crf4-1 – Chromatin remodelling complex ATPase chain ISW1, Neurospora crassa

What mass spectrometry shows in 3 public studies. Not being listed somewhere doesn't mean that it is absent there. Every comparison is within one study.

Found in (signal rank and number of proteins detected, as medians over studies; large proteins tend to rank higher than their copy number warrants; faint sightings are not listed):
* mycelium	#440 of 3600 (1 study)
* cultured cells	#800 of 3200 (2 studies, 650 to 950)
* conidia	#850 of 3600 (1 study)